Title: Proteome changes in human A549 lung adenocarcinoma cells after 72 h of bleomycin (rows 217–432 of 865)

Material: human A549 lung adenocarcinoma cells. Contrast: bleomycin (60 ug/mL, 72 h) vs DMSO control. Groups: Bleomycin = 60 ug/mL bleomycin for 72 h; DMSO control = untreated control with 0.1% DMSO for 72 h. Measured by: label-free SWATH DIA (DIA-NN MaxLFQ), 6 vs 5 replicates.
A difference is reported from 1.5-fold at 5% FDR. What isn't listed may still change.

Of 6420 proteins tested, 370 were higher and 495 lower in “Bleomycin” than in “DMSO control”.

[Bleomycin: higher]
symbol,accession,protein name,fold change,consistent replicates,q
EVPL,Q92817,Envoplakin,2-fold,6/6,2e-06
TCP11L1,Q9NUJ3,T-complex protein 11-like protein 1,2-fold,6/6,3e-10
OGN,P20774,Mimecan,2-fold,6/6,5e-09
PNPO,Q9NVS9,Pyridoxine-5'-phosphate oxidase,2-fold,6/6,1e-07
S100A3,P33764,Protein S100-A3,2-fold,6/6,8e-06
FBXO44,Q9H4M3,F-box only protein 44,2-fold,6/6,0.003
NAPB,Q9H115,Beta-soluble NSF attachment protein,2-fold,6/6,7e-05
ACBD4,Q8NC06,Acyl-CoA-binding domain-containing protein 4,1.9-fold,6/6,8e-05
SAMD9,Q5K651,Sterile alpha motif domain-containing protein 9,1.9-fold,6/6,0.0002
PYROXD2,Q8N2H3,Pyridine nucleotide-disulfide oxidoreductase domain-containing protein 2,1.9-fold,6/6,6e-07
BTD,P43251,Biotinidase,1.9-fold,6/6,2e-05
GGT1,P19440,Glutathione hydrolase 1 proenzyme,1.9-fold,6/6,3e-09
MICALL1,Q8N3F8,MICAL-like protein 1,1.9-fold,6/6,3e-09
RABGGTA,Q92696,Geranylgeranyl transferase type-2 subunit alpha,1.9-fold,6/6,5e-10
PSMB10,P40306,Proteasome subunit beta type-10,1.9-fold,6/6,4e-08
MROH1,Q8NDA8,Maestro heat-like repeat-containing protein family member 1,1.9-fold,6/6,4e-06
CD70,P32970,CD70 antigen,1.9-fold,6/6,5e-05
GPX2,P18283,Glutathione peroxidase 2,1.9-fold,6/6,7e-08
C3,P01024,Complement C3,1.9-fold,6/6,3e-09
MELTF,P08582,Melanotransferrin,1.9-fold,6/6,1e-09
PYCARD,Q9ULZ3,Apoptosis-associated speck-like protein containing a CARD,1.9-fold,6/6,8e-06
DPP4,P27487,Dipeptidyl peptidase 4,1.9-fold,6/6,3e-06
TFPI2,P48307,Tissue factor pathway inhibitor 2,1.9-fold,6/6,3e-07
DHRS1,Q96LJ7,Dehydrogenase/reductase SDR family member 1,1.9-fold,6/6,1e-09
PEX26,Q7Z412,Peroxisome assembly protein 26,1.9-fold,6/6,5e-05
GLIPR1,P48060,Glioma pathogenesis-related protein 1,1.9-fold,6/6,6e-05
SLC25A16,P16260,Solute carrier family 25 member 16,1.9-fold,6/6,3e-05
ACAD11,Q709F0,Acyl-CoA dehydrogenase family member 11,1.9-fold,6/6,8e-09
CASK,O14936,Peripheral plasma membrane protein CASK,1.9-fold,6/6,4e-10
GLIPR2,Q9H4G4,Golgi-associated plant pathogenesis-related protein 1,1.9-fold,6/6,2e-05
EDIL3,O43854,EGF-like repeat and discoidin I-like domain-containing protein 3,1.9-fold,6/6,4e-06
NAXD,Q8IW45,ATP-dependent (S)-NAD(P)H-hydrate dehydratase,1.9-fold,6/6,3e-08
MICAL1,Q8TDZ2,[F-actin]-monooxygenase MICAL1,1.9-fold,6/6,3e-06
S100A4,P26447,Protein S100-A4,1.9-fold,6/6,0.0004
ATL1,Q8WXF7,Atlastin-1,1.8-fold,6/6,3e-07
GSTZ1,O43708,Maleylacetoacetate isomerase,1.8-fold,6/6,1e-08
DNAH8,Q96JB1,Dynein axonemal heavy chain 8,1.8-fold,6/6,0.001
BAAT,Q14032,Bile acid-CoA:amino acid N-acyltransferase,1.8-fold,6/6,3e-05
CEACAM6,P40199,Cell adhesion molecule CEACAM6,1.8-fold,6/6,0.0004
NRBP2,Q9NSY0,Nuclear receptor-binding protein 2,1.8-fold,6/6,9e-06
CCND1,P24385,G1/S-specific cyclin-D1,1.8-fold,6/6,0.0001
HTRA1,Q92743,Serine protease HTRA1,1.8-fold,6/6,4e-08
DNAJB2,P25686,DnaJ homolog subfamily B member 2,1.8-fold,6/6,9e-08
ACMSD,Q8TDX5,2-amino-3-carboxymuconate-6-semialdehyde decarboxylase,1.8-fold,6/6,3e-08
SYNPO2,Q9UMS6,Synaptopodin-2,1.8-fold,6/6,1e-06
SERPINF1,P36955,Pigment epithelium-derived factor,1.8-fold,6/6,0.0003
CAV2,P51636,Caveolin-2,1.8-fold,6/6,3e-07
SPRYD4,Q8WW59,SPRY domain-containing protein 4,1.8-fold,6/6,1e-07
ARSA,P15289,Arylsulfatase A,1.8-fold,6/6,3e-08
CPNE7,Q9UBL6,Copine-7,1.8-fold,6/6,4e-05
PI4K2A,Q9BTU6,Phosphatidylinositol 4-kinase type 2-alpha,1.8-fold,6/6,2e-08
PML,P29590,Protein PML,1.8-fold,6/6,3e-08
RIOK3,O14730,Serine/threonine-protein kinase RIO3,1.8-fold,6/6,4e-08
LMNA,P02545,Prelamin-A/C,1.8-fold,6/6,7e-08
NPEPL1,Q8NDH3,Probable aminopeptidase NPEPL1,1.8-fold,6/6,7e-09
TOM1,O60784,Target of Myb1 membrane trafficking protein,1.8-fold,6/6,6e-08
HSPA4L,O95757,Heat shock 70 kDa protein 4L,1.8-fold,6/6,3e-09
TGFB1,P01137,Transforming growth factor beta-1 proprotein,1.8-fold,6/6,7e-05
PSMB8,P28062,Proteasome subunit beta type-8,1.8-fold,6/6,5e-09
NMES1,Q9C002,Normal mucosa of esophagus-specific gene 1 protein,1.8-fold,6/6,0.001
IFIT2,P09913,Interferon-induced protein with tetratricopeptide repeats 2,1.8-fold,5/5,0.003
IRF9,Q00978,Interferon regulatory factor 9,1.8-fold,6/6,2e-05
SNAPIN,O95295,SNARE-associated protein Snapin,1.8-fold,6/6,2e-09
CCKBR,P32239,Gastrin/cholecystokinin type B receptor,1.8-fold,6/6,3e-08
PALLD,Q8WX93,Palladin,1.8-fold,6/6,4e-08
TMEM63B,Q5T3F8,Mechanosensitive cation channel TMEM63B,1.8-fold,6/6,4e-06
S100A6,P06703,Protein S100-A6,1.8-fold,6/6,0.003
CTSD,P07339,Cathepsin D,1.8-fold,6/6,4e-05
MAPDA,Q6DHV7,N6-Methyl-AMP deaminase,1.8-fold,6/6,1e-05
GPR108,Q9NPR9,Protein GPR108,1.7-fold,6/6,4e-07
MICALL2,Q8IY33,MICAL-like protein 2,1.7-fold,6/6,2e-06
HSDL2,Q6YN16,Hydroxysteroid dehydrogenase-like protein 2,1.7-fold,6/6,2e-09
PPL,O60437,Periplakin,1.7-fold,6/6,6e-06
AQP12A,Q8IXF9,Putative aquaporin-12A,1.7-fold,6/6,8e-09
ASL,P04424,Argininosuccinate lyase,1.7-fold,6/6,1e-09
RBKS,Q9H477,Ribokinase,1.7-fold,6/6,1e-09
SULT1A1,P50225,Sulfotransferase 1A1,1.7-fold,6/6,1e-07
INPP1,P49441,Inositol polyphosphate 1-phosphatase,1.7-fold,6/6,4e-08
RSPO3,Q9BXY4,R-spondin-3,1.7-fold,6/6,0.0009
NLRX1,Q86UT6,NLR family member X1,1.7-fold,6/6,2e-08
SPATA20,Q8TB22,Spermatogenesis-associated protein 20,1.7-fold,6/6,7e-08
BAIAP2,Q9UQB8,BAR/IMD domain-containing adapter protein 2,1.7-fold,6/6,1e-06
GPT,P24298,Alanine aminotransferase 1,1.7-fold,6/6,0.0002
KIF3C,O14782,Kinesin-like protein KIF3C,1.7-fold,6/6,0.002
DPP7,Q9UHL4,Dipeptidyl peptidase 2,1.7-fold,6/6,1e-09
FAT1,Q14517,Protocadherin Fat 1,1.7-fold,6/6,5e-08
STAT3,P40763,Signal transducer and activator of transcription 3,1.7-fold,6/6,1e-09
SLC12A4,Q9UP95,Solute carrier family 12 member 4,1.7-fold,6/6,1e-08
SARM1,Q6SZW1,NAD(+) hydrolase SARM1,1.7-fold,6/6,3e-07
RIN1,Q13671,Ras and Rab interactor 1,1.7-fold,6/6,5e-07
AKR1B1,P15121,Aldo-keto reductase family 1 member B1,1.7-fold,6/6,2e-08
EPHX1,P07099,Epoxide hydrolase 1,1.7-fold,6/6,4e-09
CUL7,Q14999,Cullin-7,1.7-fold,6/6,5e-07
SURF1,Q15526,Surfeit locus protein 1,1.7-fold,6/6,7e-08
ASAH1,Q13510,Acid ceramidase,1.7-fold,6/6,1e-07
TMEM63A,O94886,Mechanosensitive cation channel TMEM63A,1.7-fold,6/6,0.0004
SLC25A21,Q9BQT8,Mitochondrial 2-oxodicarboxylate carrier,1.7-fold,6/6,6e-05
AACS,Q86V21,Acetoacetyl-CoA synthetase,1.7-fold,6/6,1e-08
DCAF8,Q5TAQ9,DDB1- and CUL4-associated factor 8,1.7-fold,6/6,1e-09
AHNAK2,Q8IVF2,Protein AHNAK2,1.7-fold,6/6,9e-09
EPHX2,P34913,Bifunctional epoxide hydrolase 2,1.7-fold,6/6,5e-08
SLC39A10,Q9ULF5,Zinc transporter ZIP10,1.7-fold,6/6,1e-08
DTX3L,Q8TDB6,E3 ubiquitin-protein ligase DTX3L,1.7-fold,6/6,1e-06
WWP1,Q9H0M0,NEDD4-like E3 ubiquitin-protein ligase WWP1,1.7-fold,6/6,0.0003
GSS,P48637,Glutathione synthetase,1.7-fold,6/6,2e-08
PRAF2,O60831,PRA1 family protein 2,1.7-fold,6/6,4e-07
TUFT1,Q9NNX1,Tuftelin,1.7-fold,6/6,0.001
GALNT1,Q10472,Polypeptide N-acetylgalactosaminyltransferase 1,1.7-fold,6/6,8e-09

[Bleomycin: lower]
gene,protein id,protein name,fold change,consistent replicates,q
RNASEH2A,O75792,Ribonuclease H2 subunit A,2.2-fold,6/6,5e-08
PHGDH,O43175,D-3-phosphoglycerate dehydrogenase,2.2-fold,6/6,3e-10
UPF3A,Q9H1J1,Regulator of nonsense transcripts 3A,2.2-fold,6/6,3e-05
UBE2S,Q16763,Ubiquitin-conjugating enzyme E2 S,2.2-fold,6/6,1e-05
RIOX2,Q8IUF8,Ribosomal oxygenase 2,2.2-fold,6/6,7e-09
UBE2C,O00762,Ubiquitin-conjugating enzyme E2 C,2.1-fold,3/3,8e-05
NFYB,P25208,Nuclear transcription factor Y subunit beta,2.1-fold,6/6,0.001
POLE3,Q9NRF9,DNA polymerase epsilon subunit 3,2.1-fold,6/6,4e-07
PSIP1,O75475,PC4 and SFRS1-interacting protein,2.1-fold,6/6,7e-09
PEX7,O00628,Peroxisomal targeting signal 2 receptor,2.1-fold,6/6,1e-10
H2AC4/H2AC25/H2AC6,P04908,Histone H2A type 1-B/E,2.1-fold,6/6,7e-06
RSRC2,Q7L4I2,Arginine/serine-rich coiled-coil protein 2,2.1-fold,6/6,2e-06
IQGAP3,Q86VI3,Ras GTPase-activating-like protein IQGAP3,2.1-fold,5/5,0.01
KNTC1,P50748,Kinetochore-associated protein 1,2.1-fold,6/6,4e-08
CBS,P35520,Cystathionine beta-synthase,2.1-fold,3/3,0.0006
SLC6A15,Q9H2J7,Sodium-dependent neutral amino acid transporter B(0)AT2,2.1-fold,6/6,1e-06
DEK,P35659,Protein DEK,2.1-fold,6/6,2e-07
KIF23,Q02241,Kinesin-like protein KIF23,2.1-fold,5/5,0.004
TRIP13,Q15645,Pachytene checkpoint protein 2 homolog,2.1-fold,6/6,5e-10
LSR,Q86X29,Lipolysis-stimulated lipoprotein receptor,2.1-fold,6/6,1e-09
DDIT4,Q9NX09,DNA damage-inducible transcript 4 protein,2-fold,2/2,0.0009
SUZ12,Q15022,Polycomb protein SUZ12,2-fold,6/6,4e-08
TFAP2A,P05549,Transcription factor AP-2-alpha,2-fold,6/6,3e-06
CBX3,Q13185,Chromobox protein homolog 3,2-fold,6/6,1e-08
NEO1,Q92859,Neogenin,2-fold,6/6,1e-07
LBR,Q14739,Delta(14)-sterol reductase LBR,2-fold,6/6,1e-09
KPNA2,P52292,Importin subunit alpha-1,2-fold,6/6,4e-09
CD38,P28907,ADP-ribosyl cyclase/cyclic ADP-ribose hydrolase 1,2-fold,6/6,2e-06
ZWILCH,Q9H900,Protein zwilch homolog,2-fold,6/6,6e-08
YJU2,Q9BW85,Splicing factor YJU2,2-fold,5/5,0.0002
TCP11L2,Q8N4U5,T-complex protein 11-like protein 2,2-fold,5/5,0.0001
SNIP1,Q8TAD8,Smad nuclear-interacting protein 1,2-fold,6/6,5e-07
ZNF787,Q6DD87,Zinc finger protein 787,2-fold,6/6,2e-06
MTUS1,Q9ULD2,Microtubule-associated tumor suppressor 1,2-fold,6/6,4e-10
RFLNB,Q8N5W9,Refilin-B,2-fold,2/2,0.0004
COX6C,P09669,Cytochrome c oxidase subunit 6C,2-fold,6/6,0.0004
MCMBP,Q9BTE3,Mini-chromosome maintenance complex-binding protein,2-fold,6/6,3e-09
SIRT1,Q96EB6,NAD-dependent protein deacetylase sirtuin-1,2-fold,6/6,2e-06
UBE2T,Q9NPD8,Ubiquitin-conjugating enzyme E2 T,2-fold,6/6,0.007
RFC4,P35249,Replication factor C subunit 4,2-fold,6/6,2e-09
ID1,P41134,DNA-binding protein inhibitor ID-1,2-fold,6/6,5e-05
GAL3ST1,Q99999,Galactosylceramide sulfotransferase,2-fold,6/6,2e-07
KCTD15,Q96SI1,BTB/POZ domain-containing protein KCTD15,2-fold,6/6,2e-06
EHMT1,Q9H9B1,Histone-lysine N-methyltransferase EHMT1,2-fold,6/6,5e-07
NRF1,Q16656,Nuclear respiratory factor 1,1.9-fold,6/6,7e-08
RFC2,P35250,Replication factor C subunit 2,1.9-fold,6/6,5e-09
FRG1,Q14331,Protein FRG1,1.9-fold,6/6,3e-07
HMGB2,P26583,High mobility group protein B2,1.9-fold,6/6,1e-05
GSTCD,Q8NEC7,Glutathione S-transferase C-terminal domain-containing protein,1.9-fold,6/6,0.0001
HMGB1,P09429,High mobility group protein B1,1.9-fold,6/6,4e-06
MSH2,P43246,DNA mismatch repair protein Msh2,1.9-fold,6/6,5e-10
S100P,P25815,Protein S100-P,1.9-fold,6/6,0.0002
ANLN,Q9NQW6,Anillin,1.9-fold,2/2,0.0002
PTMA,P06454,Prothymosin alpha,1.9-fold,6/6,0.004
HAUS6,Q7Z4H7,HAUS augmin-like complex subunit 6,1.9-fold,6/6,3e-07
TFPT,P0C1Z6,TCF3 fusion partner,1.9-fold,3/3,9e-05
RAD18,Q9NS91,E3 ubiquitin-protein ligase RAD18,1.9-fold,4/4,0.0003
EPCAM,P16422,Epithelial cell adhesion molecule,1.9-fold,6/6,6e-07
CFDP1,Q9UEE9,Craniofacial development protein 1,1.9-fold,6/6,4e-07
NSD2,O96028,Histone-lysine N-methyltransferase NSD2,1.9-fold,6/6,0.0002
NR2F2,P24468,COUP transcription factor 2,1.9-fold,6/6,6e-08
BRD4,O60885,Bromodomain-containing protein 4,1.9-fold,6/6,3e-07
RFC3,P40938,Replication factor C subunit 3,1.9-fold,6/6,4e-09
RFC5,P40937,Replication factor C subunit 5,1.9-fold,6/6,1e-06
CIZ1,Q9ULV3,Cip1-interacting zinc finger protein,1.9-fold,3/3,0.004
IRF2BP2,Q7Z5L9,Interferon regulatory factor 2-binding protein 2,1.9-fold,6/6,9e-08
ZNF768,Q9H5H4,Zinc finger protein 768,1.9-fold,6/6,8e-06
CA2,P00918,Carbonic anhydrase 2,1.9-fold,6/6,4e-09
SMC3,Q9UQE7,Structural maintenance of chromosomes protein 3,1.9-fold,6/6,4e-10
CNBP,P62633,CCHC-type zinc finger nucleic acid binding protein,1.9-fold,6/6,7e-07
DSN1,Q9H410,Kinetochore-associated protein DSN1 homolog,1.9-fold,4/4,0.0009
CHTF18,Q8WVB6,Chromosome transmission fidelity protein 18 homolog,1.9-fold,6/6,2e-06
TDP1,Q9NUW8,Tyrosyl-DNA phosphodiesterase 1,1.9-fold,6/6,1e-06
TNFRSF1A,P19438,Tumor necrosis factor receptor superfamily member 1A,1.9-fold,6/6,7e-07
CENPB,P07199,Major centromere autoantigen B,1.9-fold,6/6,7e-08
ZNF740,Q8NDX6,Zinc finger protein 740,1.9-fold,2/2,0.01
SCML2,Q9UQR0,Sex comb on midleg-like protein 2,1.9-fold,6/6,3e-07
PBX1,P40424,Pre-B-cell leukemia transcription factor 1,1.9-fold,6/6,0.0008
KIN,O60870,DNA/RNA-binding protein KIN17,1.9-fold,6/6,7e-07
PM20D2,Q8IYS1,Xaa-Arg dipeptidase,1.9-fold,6/6,6e-09
NSMCE4A,Q9NXX6,Non-structural maintenance of chromosomes element 4 homolog A,1.9-fold,6/6,2e-05
SMARCC1,Q92922,SWI/SNF complex subunit SMARCC1,1.9-fold,6/6,9e-10
NARF,Q9UHQ1,Nuclear prelamin A recognition factor,1.9-fold,3/3,0.0004
WIZ,O95785,Protein Wiz,1.8-fold,6/6,4e-07
P4HA1,P13674,Prolyl 4-hydroxylase subunit alpha-1,1.8-fold,6/6,9e-10
H2AZ1/H2AZ2,P0C0S5,Histone H2A.Z,1.8-fold,6/6,2e-06
ZNF384,Q8TF68,Zinc finger protein 384,1.8-fold,6/6,1e-06
SMC1A,Q14683,Structural maintenance of chromosomes protein 1A,1.8-fold,6/6,8e-10
VEZF1,Q14119,Vascular endothelial zinc finger 1,1.8-fold,6/6,3e-07
KMT2A,Q03164,Histone-lysine N-methyltransferase 2A,1.8-fold,6/6,0.002
RBM39,Q14498,RNA-binding protein 39,1.8-fold,6/6,2e-08
DHPS,P49366,Deoxyhypusine synthase,1.8-fold,6/6,1e-07
MDC1,Q14676,Mediator of DNA damage checkpoint protein 1,1.8-fold,6/6,6e-08
CP,P00450,Ceruloplasmin,1.8-fold,6/6,1e-08
DSCC1,Q9BVC3,Sister chromatid cohesion protein DCC1,1.8-fold,6/6,6e-05
TESC,Q96BS2,Calcineurin B homologous protein 3,1.8-fold,6/6,7e-08
HMGB3,O15347,High mobility group protein B3,1.8-fold,6/6,2e-06
KDM3B,Q7LBC6,Lysine-specific demethylase 3B,1.8-fold,6/6,3e-09
PHF23,Q9BUL5,PHD finger protein 23,1.8-fold,6/6,0.0001
NCOR1,O75376,Nuclear receptor corepressor 1,1.8-fold,6/6,8e-07
KLF5,Q13887,Krueppel-like factor 5,1.8-fold,6/6,1e-05
BAZ1B,Q9UIG0,Tyrosine-protein kinase BAZ1B,1.8-fold,6/6,8e-10
SNRPB,P14678,Small nuclear ribonucleoprotein-associated proteins B and B',1.8-fold,6/6,8e-06
SUN2,Q9UH99,SUN domain-containing protein 2,1.8-fold,6/6,3e-08
ZBTB14,O43829,Zinc finger and BTB domain-containing protein 14,1.8-fold,4/4,0.01
ZNF24,P17028,Zinc finger protein 24,1.8-fold,6/6,0.0001
TRIM59,Q8IWR1,Tripartite motif-containing protein 59,1.8-fold,6/6,0.0007
H2AX,P16104,Histone H2AX,1.8-fold,6/6,4e-06